**Metabolites detected in distal small intestine (ileal) luminal contents of control C57BL/6 mice**

This list comes from the contents of the distal small intestine, the ileum, where most conjugated bile acids are reabsorbed, in C57BL/6 mice given plain drinking water for 24 hours. The mice served as controls for an amoxicillin experiment, and the material was analysed by untargeted reversed-phase LC-MS/MS in negative ion mode.

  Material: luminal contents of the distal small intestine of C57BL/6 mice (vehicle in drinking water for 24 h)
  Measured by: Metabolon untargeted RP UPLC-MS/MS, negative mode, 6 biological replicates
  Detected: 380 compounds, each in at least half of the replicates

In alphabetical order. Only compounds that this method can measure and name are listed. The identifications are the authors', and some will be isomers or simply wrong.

| Name | Seen in |
| --- | --- |
| 1,2,3-Benzenetriol sulfate | 6/6 |
| 1,5-Anhydroglucitol | 6/6 |
| 1-Methyl-5-imidazolelactic acid | 4/6 |
| 1-Pentanol sulfate | 4/6 |
| 10-Hydroxystearic acid | 6/6 |
| 12,13-DiHOME | 6/6 |
| 12-Dehydrocholic acid | 6/6 |
| 13-HODE or 9-HODE | 6/6 |
| 16-Hydroxypalmitic acid | 6/6 |
| 18-Methylnonadecanoic acid | 6/6 |
| 2',3'-Cyclic UMP | 6/6 |
| 2'-Deoxyuridine | 6/6 |
| 2'-O-Methyluridine | 6/6 |
| 2,3-Dihydroxy-5-methylthio-4-pentenoic acid (tentative) | 5/6 |
| 2,4,6-Trihydroxybenzoic acid | 6/6 |
| 2-Acetamidophenol sulfate | 6/6 |
| 2-Aminophenol sulfate | 6/6 |
| 2-Hydroxydecanoic acid | 3/6 |
| 2-Hydroxyisocaproic acid | 5/6 |
| 2-Hydroxymyristic acid | 5/6 |
| 2-Hydroxyoctanoic acid | 6/6 |
| 2-Hydroxyoleic acid | 4/6 |
| 2-Hydroxypalmitic acid | 6/6 |
| 2-Hydroxysebacic acid | 6/6 |
| 2-Hydroxystearic acid | 6/6 |
| 2-Methylcitric acid or Homocitric acid | 6/6 |
| 2-Oxindole-3-acetic acid | 6/6 |
| 2-Oxoadipic acid | 5/6 |
| 3-(3-Amino-3-carboxypropyl)uridine (tentative) | 6/6 |
| 3-(3-Hydroxyphenyl)propionic acid sulfate | 6/6 |
| 3-(4-Hydroxyphenyl)lactic acid | 6/6 |
| 3-Acetylphenol sulfate | 5/6 |
| 3-Dehydrocholic acid | 6/6 |
| 3-Dehydrodeoxycholic acid | 6/6 |
| 3-Deoxy-D-manno-octulosonic acid | 6/6 |
| 3-Hydroxy-2-methylpyridine sulfate | 6/6 |
| 3-Hydroxyarachidic acid (tentative) | 4/6 |
| 3-Hydroxyhexadecanoic acid | 4/6 |
| 3-Hydroxyoctanoic acid | 5/6 |
| 3-Hydroxyoleic acid (tentative) | 6/6 |
| 3-Hydroxypropylmercapturic acid | 4/6 |
| 3-Hydroxypyridine sulfate | 6/6 |
| 3-Hydroxysebacic acid | 6/6 |
| 3-Hydroxystearic acid | 6/6 |
| 3-Hydroxytetradecanoic acid | 6/6 |
| 3-Indoleglyoxylic acid | 6/6 |
| 3-Methyl-2-oxopentanoic acid | 6/6 |
| 4-Acetylcatechol sulfate | 6/6 |
| 4-Acetylphenol sulfate | 6/6 |
| 4-Chlorobenzoic acid | 6/6 |
| 4-Hydroxybenzaldehyde | 6/6 |
| 4-Hydroxycinnamic acid sulfate | 6/6 |
| 4-Hydroxyhippuric acid | 6/6 |
| 4-Hydroxyphenylacetic acid | 5/6 |
| 4-Hydroxyphenylacetic acid sulfate | 6/6 |
| 4-Hydroxyphenylpyruvic acid | 6/6 |
| 4-Methyl-2-oxopentanoic acid | 6/6 |
| 4-Pyridoxic acid | 6/6 |
| 4-Vinylcatechol sulfate | 6/6 |
| 5,6-Dihydrouridine | 6/6 |
| 5-HEPE | 6/6 |
| 5-HETE | 6/6 |
| 5-Hydroxypicolinic acid | 6/6 |
| 5-Methyluridine | 6/6 |
| 6-Oxolithocholic acid | 6/6 |
| 6beta-Hydroxylithocholic acid | 6/6 |
| 7-Ketodeoxycholic acid | 6/6 |
| 7-Ketolithocholic acid | 6/6 |
| 7alpha-Hydroxy-3-oxo-4-cholestenoic acid | 6/6 |
| 8-Hydroxyoctanoic acid | 6/6 |
| Aconitic acid | 6/6 |
| Adenylyl-(3'-5')-cytidine | 6/6 |
| Adenylyl-(3'-5')-uridine | 6/6 |
| Adenylyladenosine (tentative) | 3/6 |
| Adenylylguanosine (tentative) | 6/6 |
| Ala-Ile-Ala | 6/6 |
| alpha-CMBHC glucuronide | 6/6 |
| alpha-Muricholic acid | 6/6 |
| Apigenin | 6/6 |
| Apigenin 7-O-(6-malonylglucoside) | 6/6 |
| Apigenin glucuronide | 6/6 |
| Arachidonic acid | 6/6 |
| Azelaic acid | 6/6 |
| Benzoic acid | 6/6 |
| beta-Citrylglutamic acid | 6/6 |
| Biopterin | 3/6 |
| Catechol sulfate | 6/6 |
| Chenodeoxycholic acid | 6/6 |
| Chenodeoxycholic acid sulfate | 6/6 |
| Cholic acid | 6/6 |
| Cholic acid sulfate | 6/6 |
| Chrysoeriol | 3/6 |
| Citric acid | 6/6 |
| Coumestrol | 6/6 |
| Cyclic ADP-ribose | 5/6 |
| Cyclo(Pro-Arg) (tentative) | 6/6 |
| Cytidylyl-(3'-5')-adenosine | 6/6 |
| Cytidylyl-(3'-5')-guanosine | 4/6 |
| Cytidylyluridine (tentative) | 6/6 |
| Daidzein | 6/6 |
| Daidzein 7-O-glucuronide | 6/6 |
| Daidzein sulfate | 6/6 |
| Daidzin | 6/6 |
| Dehydrolithocholic acid | 6/6 |
| Deoxycholic acid | 6/6 |
| Deoxycholic acid 3-sulfate | 3/6 |
| Deoxyguanosine | 6/6 |
| Deoxyinosine | 6/6 |
| DGMG 16:0 (tentative) | 6/6 |
| DGMG 18:2 (tentative) | 6/6 |
| DHA | 6/6 |
| Dihydrocaffeic acid sulfate | 6/6 |
| Dihydroferulic acid | 6/6 |
| Dihydroferulic acid sulfate | 6/6 |
| DIMBOA | 6/6 |
| Diosmetin | 3/6 |
| Diosmin | 3/6 |
| Docosanedioic acid | 6/6 |
| Dodecanedioic acid | 6/6 |
| Eicosanedioic acid | 6/6 |
| Enterolactone | 5/6 |
| Enterolactone sulfate | 6/6 |
| EPA | 6/6 |
| Equol | 6/6 |
| Equol glucuronide | 6/6 |
| Equol sulfate | 6/6 |
| Ethyl alpha-glucopyranoside | 6/6 |
| Ethyl beta-glucopyranoside | 6/6 |
| FA 10:0 | 6/6 |
| FA 12:0 | 6/6 |
| FA 12:1;DC (tentative) | 6/6 |
| FA 14:1 | 6/6 |
| FA 14:2 (tentative) | 6/6 |
| FA 15:0 | 6/6 |
| FA 16:1;DC (tentative) | 6/6 |
| FA 16:2 | 6/6 |
| FA 16:3 | 6/6 |
| FA 17:0 | 6/6 |
| FA 17:1 | 6/6 |
| FA 18:3 | 6/6 |
| FA 19:0 | 6/6 |
| FA 19:1 | 6/6 |
| FA 20:0 | 6/6 |
| FA 20:1 | 6/6 |
| FA 20:2 | 6/6 |
| FA 20:3 | 6/6 |
| FA 22:1 | 6/6 |
| FA 22:2 | 6/6 |
| FA 22:3 | 6/6 |
| FA 22:3 (tentative) | 6/6 |
| FA 22:5 | 6/6 |
| FA 24:6 | 6/6 |
| FA 6:0 | 6/6 |
| FA 7:0 | 6/6 |
| FA 8:0 | 6/6 |
| FAD | 5/6 |
| Ferulic acid | 6/6 |
| Ferulic acid 4-sulfate | 6/6 |
| Feruloylquinic acid | 6/6 |
| Ferulylglycine | 6/6 |
| Formononetin | 6/6 |
| gamma-CEHC glucuronide (tentative) | 6/6 |
| gamma-Glutamyltyrosine | 6/6 |
| Genistein | 6/6 |
| Genistein glucuronide (tentative) | 6/6 |
| Genistein sulfate (tentative) | 6/6 |
| Gentisic acid | 6/6 |
| Glycerol | 6/6 |
| Glycitein glucuronide (tentative) | 6/6 |
| Glycitein sulfate | 6/6 |
| Glycochenodeoxycholic acid | 6/6 |
| Glycocholic acid | 6/6 |
| Glycomuricholic acid (tentative) | 6/6 |
| Glycoursodeoxycholic acid | 6/6 |
| Guanosine | 6/6 |
| Guanylyl-(3'-5')-adenosine (tentative) | 6/6 |
| Guanylyl-(3'-5')-uridine | 6/6 |
| Heptadecanedioic acid | 6/6 |
| Hexadecanedioic acid | 6/6 |
| Hippuric acid | 3/6 |
| Histidine | 6/6 |
| Hyocholic acid | 6/6 |
| Hyodeoxycholic acid | 6/6 |
| Indole-3-carboxaldehyde | 6/6 |
| Indole-3-carboxylic acid | 6/6 |
| Indoleacetic acid | 5/6 |
| Indoleacetylglycine | 6/6 |
| Indolelactic acid | 6/6 |
| Indolepropionylglycine | 6/6 |
| Indoxyl sulfate | 6/6 |
| Isobutyrylglycine | 6/6 |
| Isoleucylglycine | 6/6 |
| Isoursodeoxycholic acid sulfate | 4/6 |
| Isovaleric acid | 6/6 |
| Isovalerylglycine | 6/6 |
| Kynurenic acid | 6/6 |
| Lactobacillic acid | 5/6 |
| Leu-Val-Val | 6/6 |
| Linoleic acid | 6/6 |
| Lithocholic acid | 6/6 |
| LPA 16:0 | 6/6 |
| LPA 18:0 | 3/6 |
| LPA 18:2 (tentative) | 5/6 |
| LPC 20:2 (tentative) | 6/6 |
| LPC 20:3 (tentative) | 5/6 |
| LPC 20:4 (tentative) | 6/6 |
| LPC 20:5 (tentative) | 3/6 |
| LPC 22:6 (tentative) | 6/6 |
| LPC P-16:0 (tentative) | 4/6 |
| LPE 14:0 | 6/6 |
| LPE 17:0 (tentative) | 6/6 |
| LPE 18:0 (tentative) | 6/6 |
| LPE 18:1 | 6/6 |
| LPE 18:2 (tentative) | 6/6 |
| LPE 18:3 (tentative) | 6/6 |
| LPE 20:1 (tentative) | 6/6 |
| LPE 20:3 (tentative) | 6/6 |
| LPE 20:4 (tentative) | 6/6 |
| LPE 20:5 (tentative) | 6/6 |
| LPE 22:6 (tentative) | 6/6 |
| LPE P-18:1 (tentative) | 6/6 |
| LPG 16:0 (tentative) | 6/6 |
| LPG 18:0 | 6/6 |
| LPG 18:1 (tentative) | 6/6 |
| LPG 18:2 (tentative) | 6/6 |
| LPG 18:3 (tentative) | 5/6 |
| LPI 14:0 (tentative) | 6/6 |
| LPI 16:0 | 6/6 |
| LPI 18:0 | 6/6 |
| LPI 18:0 (tentative) | 6/6 |
| LPI 18:1 | 6/6 |
| LPI 18:2 (tentative) | 6/6 |
| LPI 20:4 (tentative) | 3/6 |
| LPS 16:0 (tentative) | 6/6 |
| LPS 18:0 (tentative) | 6/6 |
| LPS 18:1 | 6/6 |
| LPS 18:2 (tentative) | 6/6 |
| Malic acid | 6/6 |
| Mead acid | 6/6 |
| MG 14:0 | 6/6 |
| MG 15:0 | 6/6 |
| MG 16:0 | 6/6 |
| MG 16:0;O (tentative) | 4/6 |
| MG 16:1 (tentative) | 6/6 |
| MG 17:0 | 6/6 |
| MG 17:1 (tentative) | 6/6 |
| MG 18:1 | 6/6 |
| MG 18:2 | 6/6 |
| MG 18:3 | 6/6 |
| MG 20:2 | 6/6 |
| MG 20:2 (tentative) | 6/6 |
| MG 20:3 | 6/6 |
| MG 20:3 (tentative) | 4/6 |
| MG 20:4 | 6/6 |
| MG 20:5 (tentative) | 6/6 |
| MG 22:6 | 6/6 |
| MG 22:6 (tentative) | 6/6 |
| MGMG 18:2 (tentative) | 6/6 |
| Myristic acid | 6/6 |
| N-Acetyl-3-methylhistidine (tentative) | 5/6 |
| N-Acetyl-beta-glucosaminylamine | 6/6 |
| N-Acetylaspartic acid | 6/6 |
| N-Acetylaspartylglutamic acid | 6/6 |
| N-Acetylisoleucine | 6/6 |
| N-Acetylkynurenine | 6/6 |
| N-Acetylleucine | 6/6 |
| N-Acetylmethionine | 6/6 |
| N-Acetylphenylalanine | 6/6 |
| N-Acetylpyrraline | 6/6 |
| N-Acetyltaurine | 6/6 |
| N-Acetylthreonine | 6/6 |
| N-Acetyltryptophan | 6/6 |
| N-Acetyltyrosine | 6/6 |
| N-Acetylvaline | 6/6 |
| N-Arachidonoyltaurine | 6/6 |
| N-Butyrylisoleucine | 3/6 |
| N-Butyrylleucine | 3/6 |
| N-Carbamoylvaline | 3/6 |
| N-delta-Acetylornithine | 6/6 |
| N-Formylkynurenine | 6/6 |
| N-Formylmethionine | 6/6 |
| N-Formylphenylalanine | 6/6 |
| N-Lactoyl isoleucine | 6/6 |
| N-Lactoyl leucine | 6/6 |
| N-Lactoyl tyrosine | 6/6 |
| N-Lactoylhistidine | 6/6 |
| N-Lactoylphenylalanine | 6/6 |
| N-Lactoylvaline | 6/6 |
| N-Linolenoyltaurine (tentative) | 6/6 |
| N-Linoleoylglycine | 6/6 |
| N-Linoleoylserine (tentative) | 6/6 |
| N-Linoleoyltaurine (tentative) | 6/6 |
| N-Myristoyltaurine (tentative) | 6/6 |
| N-Oleoylalanine | 6/6 |
| N-Oleoylserine | 6/6 |
| N-Oleoyltaurine | 6/6 |
| N-Palmitoleoyltaurine (tentative) | 6/6 |
| N-Palmitoylglycine | 6/6 |
| N-Palmitoyltaurine | 6/6 |
| N-Stearoyltaurine | 6/6 |
| N-Succinyl-phenylalanine | 6/6 |
| N-Succinylisoleucine | 6/6 |
| N-Succinylleucine | 6/6 |
| N2,N6-Diacetyllysine | 6/6 |
| N2-Acetyllysine | 6/6 |
| N6-Acetyllysine | 6/6 |
| N6-Carbamoylthreonyladenosine | 6/6 |
| N6-Succinyladenosine | 6/6 |
| Naringenin | 6/6 |
| Naringenin 7-glucuronide | 6/6 |
| Naringenin 7-O-glucoside | 6/6 |
| Nonadecanoic acid | 6/6 |
| Octadecanedioic acid | 6/6 |
| Octadecenedioic acid | 6/6 |
| Oleic acid or Vaccenic acid | 6/6 |
| Oleoyl ethanolamide | 6/6 |
| Oxalic acid | 6/6 |
| p-Cresol glucuronide (tentative) | 6/6 |
| p-Cresol sulfate | 5/6 |
| Palmitic acid | 6/6 |
| Palmitoleic acid | 6/6 |
| Pentadecanoic acid | 6/6 |
| Phenol glucuronide | 6/6 |
| Phenol sulfate | 6/6 |
| Phenylacetic acid | 5/6 |
| Phenylacetylglycine | 6/6 |
| Phenylacetyltaurine | 6/6 |
| Phenyllactic acid | 6/6 |
| Pinitol | 6/6 |
| Pregnenetriol disulfate (tentative) | 5/6 |
| Pseudouridine | 6/6 |
| Pyroglutamic acid | 6/6 |
| S-Sulfocysteine | 6/6 |
| Sebacic acid | 6/6 |
| Sinapic acid | 6/6 |
| Soyasaponin I | 6/6 |
| Soyasaponin II | 6/6 |
| Soyasaponin III | 6/6 |
| Stearic acid | 6/6 |
| Stearidonic acid | 6/6 |
| Sulfate (tentative) | 6/6 |
| Syringic acid | 6/6 |
| Tartronic acid | 6/6 |
| Taurochenodeoxycholic acid | 6/6 |
| Taurochenodeoxycholic acid sulfate | 6/6 |
| Taurocholenate sulfate (tentative) | 5/6 |
| Taurocholic acid | 6/6 |
| Taurodeoxycholic acid | 6/6 |
| Taurodeoxycholic acid 3-sulfate | 5/6 |
| Taurohyocholic acid (tentative) | 6/6 |
| Taurohyodeoxycholic acid | 6/6 |
| Taurolithocholic acid | 6/6 |
| Taurolithocholic acid 3-sulfate | 6/6 |
| Tauroursodeoxycholic acid | 6/6 |
| Tauroursodeoxycholic acid sulfate | 6/6 |
| Tetradecanedioic acid | 6/6 |
| Thymidine | 6/6 |
| Thymine | 6/6 |
| TMP | 6/6 |
| Tyrosine O-sulfate | 6/6 |
| Tyrosylglycine | 6/6 |
| Undecanedioic acid | 6/6 |
| Undecanoic acid | 6/6 |
| Uridine | 6/6 |
| Uridylyl-(3'-5')-adenosine | 6/6 |
| Uridylyl-(3'-5')-guanosine | 4/6 |
| Uridylyl-(3'-5')-uridine | 6/6 |
| Uridylylcytidine (tentative) | 4/6 |
| Ursocholic acid | 6/6 |
| Ursodeoxycholic acid | 6/6 |
| Val-Val-Ala | 6/6 |
| Valerylglycine | 6/6 |
| Valylglycine | 6/6 |
| Vanillactic acid | 6/6 |
| Vanillic acid | 4/6 |
| Vanillic alcohol sulfate | 5/6 |
| Vanillin | 6/6 |
| Vanillin sulfate | 6/6 |
| Vanilloylglycine | 6/6 |
| Xanthosine | 6/6 |

The ileal contents carry a broad bile acid repertoire, from taurocholic and glycomuricholic conjugates to bacterially modified forms such as deoxycholic, lithocholic and keto bile acids. Bacterial metabolites of aromatic amino acids (indolelactic, phenyllactic and phenylacetic acids) and of dietary lignans and isoflavones (enterolactone, equol) are also present.